**Tropinone reductase homolog At2g29290 (At2g29290), Arabidopsis thaliana**

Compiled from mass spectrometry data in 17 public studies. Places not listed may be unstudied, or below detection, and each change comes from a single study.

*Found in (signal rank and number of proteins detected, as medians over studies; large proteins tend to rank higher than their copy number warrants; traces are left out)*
- shoot  no. 1800 of 6000 (3 studies, 1300 to 3200)
- rosette  no. 2100 of 3800 (3 studies, 1700 to 2300)
- leaf epidermis (Arabidopsis thaliana with Fusarium graminearum)  no. 2100 of 3600 (1 study)
- seedling  no. 2700 of 5400 (7 studies, 1100 to 3600)
- leaf  no. 2300 of 3700 (1 study)
- whole plant  no. 4000 of 6500 (3 studies, 1800 to 7000)

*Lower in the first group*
- seedlings of Arabidopsis thaliana Col-0; gun1-101 clpc1 double mutant (20 days) vs wild type (11 days): 3.2-fold (n=3)
- Arabidopsis thaliana Col-0 plants; nitrogen starvation vs control with nitrogen: 4.5-fold (n=4)
- Arabidopsis thaliana plants; nitrogen starvation vs control with nitrogen, in atg5 knockout: 6.1-fold (n=4)
- Arabidopsis thaliana plants; nitrogen starvation vs control with nitrogen, in atg8 nine-gene mutant: 3-fold (n=4)